# Gusb – Beta-glucuronidase in Mus musculus (entries 1 to 188 of 377)

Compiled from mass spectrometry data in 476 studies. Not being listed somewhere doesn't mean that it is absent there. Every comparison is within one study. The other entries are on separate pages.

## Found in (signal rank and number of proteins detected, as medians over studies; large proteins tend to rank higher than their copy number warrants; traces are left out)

N9 microglia — no. 70 of 6300 (1 study)
macrophages — no. 150 of 5500 (2 studies, 120 to 180)
bone marrow-derived dendritic cells (Mus musculus with Murine coronavirus) — no. 110 of 2600 (1 study)
Hoxb8-derived macrophages — no. 170 of 5100 (2 studies, 130 to 210)
IMG microglial cells — no. 220 of 7700 (2 studies, 160 to 290)
bone marrow-derived macrophages — no. 170 of 4300 (12 studies, middle half 130 to 550)
cultured microglia — no. 260 of 7000 (1 study)
reprogrammed hepatocytes — no. 200 of 3800 (1 study)
blood myeloid cells — no. 280 of 6000 (1 study)
alveolar macrophages — no. 230 of 4000 (1 study)
osteoclasts — no. 210 of 3400 (1 study)
bone marrow-derived dendritic cells — no. 230 of 2900 (2 studies, 98 to 350)
Y1 cells — no. 250 of 3400 (1 study)
preosteoclasts — no. 330 of 5600 (1 study)
AML cells — no. 330 of 5600 (1 study)
peritoneal mast cells — no. 310 of 4700 (1 study)
bone marrow inflammatory monocytes — no. 370 of 6700 (1 study)
RAW264.7 cells — no. 290 of 3800 (6 studies, 98 to 750)
blood basophils — no. 300 of 3700 (1 study)
immortalized bone marrow-derived macrophages — no. 390 of 4400 (5 studies, 340 to 1200)
peritoneal macrophages — no. 490 of 6800 (1 study)
J774A.1 cells — no. 470 of 5900 (1 study)
dorsal root ganglion macrophages — no. 260 of 1900 (1 study)
hematopoietic progenitor cells — no. 500 of 6600 (1 study)
lineage-negative bone marrow cells — no. 400 of 4000 (1 study)
splenic red pulp macrophages — no. 520 of 6400 (1 study)
B16 cells — no. 500 of 5600 (1 study)
Hoxb8-derived neutrophils — no. 460 of 3900 (1 study)
urine — no. 270 of 1300 (2 studies, 59 to 490)
Hoxb8-FL cells — no. 400 of 2600 (1 study)
cortical astrocytes — no. 640 of 6500 (1 study)
T-cell blasts — no. 520 of 4100 (1 study)
gonadal white adipocytes — no. 720 of 7600 (1 study)
liver endothelial cells — no. 530 of 4100 (1 study)
immortalized macrophages — no. 490 of 3400 (2 studies, 390 to 580)
MH22a cells — no. 680 of 6300 (1 study)
bone marrow monocytes — no. 560 of 4100 (1 study)
feces (microbial community with Mus musculus) — no. 240 of 750 (1 study)
peritoneal exudate cells — no. 610 of 4700 (1 study)
MutuDC cells — no. 720 of 6400 (1 study)
liver sinusoidal endothelial cells — no. 720 of 6500 (1 study)
bronchoalveolar lavage fluid — no. 400 of 1900 (2 studies, 210 to 600)
3T3-L1 adipocytes — no. 550 of 3000 (1 study)
EpH4 cells — no. 470 of 1800 (1 study)
Hoxb8 progenitor cells — no. 790 of 4800 (1 study)
cancer-associated fibroblasts — no. 880 of 5500 (1 study)
fibroblasts — no. 1100 of 7900 (1 study)
synovial fluid cells — no. 710 of 3100 (1 study)
monocytic MDSCs — no. 550 of 1900 (1 study)
hepatocytes — no. 1100 of 6600 (3 studies, 630 to 2100)
pancreatic ductal adenocarcinoma xenograft (Homo sapiens with Mus musculus) — no. 690 of 2800 (1 study)
BMA3.1A7 cells — no. 990 of 5500 (1 study)
skin fibroblasts — no. 980 of 5400 (1 study)
visceral adipose tissue — no. 1100 of 6300 (2 studies, 770 to 1400)
bone marrow — no. 900 of 4400 (4 studies, 630 to 1400)
epididymal white adipose tissue — no. 1000 of 5500 (4 studies, 550 to 2300)
muscle stem cells — no. 1200 of 6900 (1 study)
leukemia stem cells — no. 1100 of 6100 (2 studies, 1000 to 1200)
calvarial osteoblasts — no. 1000 of 4800 (1 study)
liver-recruited macrophages — no. 990 of 4600 (1 study)
pancreatic epithelial cells — no. 1100 of 5400 (1 study)
NSC-34 cells — no. 1200 of 6300 (1 study)
lung tumor — no. 1100 of 5000 (2 studies, 630 to 1500)
spleen — no. 1200 of 6300 (12 studies, middle half 1100 to 1500)
LM3 cells — no. 1200 of 5800 (1 study)
intestine — no. 1400 of 7600 (3 studies, 1100 to 2700)
Th17 cells — no. 1100 of 4600 (2 studies, 570 to 1600)
Ba/F3 cells — no. 1100 of 4900 (3 studies, 700 to 2400)
activated CD4+ T cells — no. 1100 of 4600 (2 studies, 1000 to 1100)
spinal cord macrophages — no. 1500 of 8400 (1 study)
T cells — no. 1300 of 6100 (3 studies, 1200 to 1300)
RAW264.7 cells (Mus musculus with Streptococcus suis) — no. 880 of 2800 (1 study)
Th2 cells — no. 1400 of 7200 (2 studies, 1200 to 1600)
mast cells — no. 1400 of 6600 (1 study)
trachea — no. 610 of 1300 (1 study)
lymph node fibroblastic reticular cells — no. 920 of 2800 (1 study)
podocytes — no. 1300 of 5500 (2 studies, 280 to 2400)
kidney glomerulus — no. 1700 of 8800 (1 study)
hepatoma cells — no. 1700 of 8600 (1 study)
pericytes — no. 1300 of 5000 (1 study)
LLC cells — no. 1400 of 5500 (1 study)
embryonic fibroblasts — no. 1500 of 6400 (18 studies, middle half 1200 to 1800)
BV-2 cells — no. 1500 of 6000 (5 studies, 220 to 1600)
calvaria — no. 1300 of 4600 (1 study)
forearm bone — no. 1500 of 6400 (1 study)
intestinal crypts — no. 1300 of 4100 (1 study)
suprachiasmatic nucleus — no. 760 of 1500 (1 study)
liver — no. 1400 of 4800 (79 studies, middle half 1100 to 1600)
microglia — no. 1500 of 5600 (10 studies, middle half 1100 to 1700)
jejunum — no. 1800 of 7600 (2 studies, 870 to 2600)
cytotoxic T cells — no. 1600 of 6400 (4 studies, 1400 to 1900)
lung neutrophils — no. 1300 of 4000 (2 studies, 680 to 1900)
pancreatic islets — no. 1700 of 7200 (4 studies, 870 to 1900)
pelvis — no. 1600 of 6100 (1 study)
intestinal epithelial cells — no. 1800 of 7300 (1 study)
gonadal adipose tissue — no. 1700 of 6400 (1 study)
alveolar type 2 cells — no. 1300 of 3700 (1 study)
CD8+ T cells — no. 1700 of 6700 (10 studies, middle half 1300 to 2000)
neuroblastoma tumor — no. 1900 of 8200 (2 studies, 1200 to 2600)
orthotopic ovarian tumor — no. 640 of 930 (1 study)
type II pneumocytes — no. 850 of 1600 (1 study)
tenocytes — no. 1700 of 6200 (1 study)
distal colon — no. 1600 of 6000 (1 study)
colon epithelial cells — no. 1500 of 4700 (5 studies, 1100 to 2500)
femur — no. 1700 of 6200 (1 study)
MIN6 cells — no. 1600 of 5600 (2 studies, 1300 to 1900)
bEnd.3 cells — no. 1600 of 5300 (2 studies, 1500 to 1700)
preMegE bone marrow progenitors — no. 1400 of 4200 (1 study)
spinal cord neural stem cells — no. 1600 of 5400 (1 study)
granulosa cells — no. 1200 of 3200 (1 study)
astrocytes — no. 1800 of 6800 (2 studies, 490 to 3200)
small cell lung cancer cells — no. 1700 of 5700 (1 study)
spinal cord stem cell cultures — no. 1600 of 4900 (1 study)
forebrain — no. 2000 of 7600 (1 study)
forebrain excitatory neurons — no. 1600 of 4700 (1 study)
aortic arch — no. 940 of 1700 (1 study)
lymph node T cells — no. 1900 of 7000 (1 study)
pancreatic cancer cells — no. 1900 of 7100 (1 study)
bone marrow neutrophils — no. 1500 of 4100 (2 studies, 820 to 2100)
proximal colon — no. 1800 of 5900 (1 study)
naive CD4+ T cells — no. 1500 of 4200 (2 studies)
natural killer cells — no. 1600 of 4600 (2 studies, 1500 to 1600)
naive CD8+ T cells — no. 1600 of 4700 (2 studies)
saliva — no. 1100 of 2200 (1 study)
sperm — no. 1600 of 4600 (2 studies, 1300 to 1900)
thymus — no. 2100 of 7800 (3 studies, 1300 to 2300)
cortico-hippocampal neurons — no. 1500 of 3800 (1 study)
CD4+ T cells — no. 2000 of 7100 (7 studies, 1100 to 2400)
primary myoblasts — no. 1700 of 5000 (2 studies, 1400 to 2100)
ileum — no. 1900 of 6100 (1 study)
primary hepatocytes — no. 1700 of 4900 (2 studies, 1100 to 2400)
subcutaneous white adipose tissue — no. 1900 of 6100 (3 studies, 1800 to 2100)
subcutaneous adipose tissue — no. 1900 of 6200 (2 studies, 1400 to 2400)
neural stem cells — no. 1300 of 2700 (2 studies, 480 to 2100)
colon epithelium (Mus musculus with Citrobacter rodentium) — no. 2000 of 6300 (1 study)
cortical cultures (Mus musculus with Human alphaherpesvirus 1) — no. 1600 of 4100 (1 study)
spleen T cells — no. 1500 of 3300 (1 study)
intestinal organoids — no. 1900 of 5300 (2 studies, 1100 to 2600)
kidney — no. 2000 of 5800 (20 studies, middle half 1600 to 2300)
reticulocytes — no. 1100 of 1900 (1 study)
cerebrospinal fluid — no. 1100 of 1800 (1 study)
small intestine epithelium — no. 1800 of 4900 (1 study)
lung — no. 2000 of 5800 (15 studies, middle half 1700 to 2100)
colon enterocytes — no. 1000 of 1500 (1 study)
lung fibroblasts — no. 2200 of 7100 (1 study)
cortex — no. 2200 of 6700 (1 study)
pulmonary artery smooth muscle cells — no. 1300 of 2200 (1 study)
large intestine — no. 2300 of 7300 (1 study)
cortical cultures — no. 1700 of 4200 (1 study)
colon — no. 1600 of 3700 (10 studies, middle half 1300 to 1900)
colon crypt stem cells — no. 1100 of 1600 (1 study)
kidney tubules — no. 2100 of 6100 (2 studies, 1900 to 2300)
prostate — no. 1500 of 3100 (2 studies, 1100 to 1900)
KP-1 cells — no. 1700 of 3600 (1 study)
glomeruli — no. 2700 of 9700 (1 study)
ovary — no. 2300 of 6900 (2 studies, 1300 to 3300)
fetal liver HSPCs — no. 1700 of 3800 (1 study)
lens — no. 1600 of 3200 (1 study)
preCFU-E bone marrow progenitors — no. 1900 of 4400 (1 study)
skin — no. 1500 of 2700 (3 studies, 1300 to 3300)
B cells — no. 2400 of 6800 (2 studies, 1400 to 3400)
induced regulatory T cells — no. 1800 of 3800 (1 study)
activated T cells — no. 1400 of 2300 (1 study)
γδT17 cells — no. 2300 of 6100 (1 study)
adipose tissue — no. 2400 of 6500 (1 study)
thoracic aorta — no. 2700 of 7900 (1 study)
retinal progenitor cells — no. 2100 of 4700 (1 study)
sciatic nerve — no. 2500 of 6700 (4 studies, 1400 to 4100)
colon (Mus musculus with Citrobacter rodentium) — no. 2100 of 4700 (1 study)
pre-B cells — no. 1700 of 3000 (2 studies, 1400 to 2000)
brain endothelial cells — no. 2200 of 4900 (4 studies, 1600 to 2600)
cortical GFP-negative cells — no. 2000 of 3900 (2 studies, 1800 to 2300)
Pfa1 cells — no. 2100 of 4100 (1 study)
stomach — no. 2900 of 7700 (3 studies, 2800 to 3200)
somites — no. 2900 of 7500 (1 study)
Neuro-2a cells — no. 2800 of 7200 (2 studies)
marginal zone B cells — no. 2300 of 4900 (1 study)
splenic marginal zone B cells — no. 2300 of 4900 (1 study)
cecum — no. 2200 of 4200 (1 study)
forepaw — no. 2000 of 3500 (1 study)
KPK cells — no. 2000 of 3700 (1 study)
embryo head — no. 2900 of 7400 (1 study)
MPC3 cells — no. 1700 of 2500 (1 study)
Pfa1 embryonic fibroblasts — no. 1800 of 2800 (1 study)
bone marrow pro/pre-B cells — no. 2200 of 4200 (1 study)
back skin — no. 2100 of 3600 (1 study)
brown adipose tissue — no. 2600 of 5300 (6 studies, 2300 to 3900)
activated B cells — no. 3300 of 7800 (2 studies, 2700 to 3800)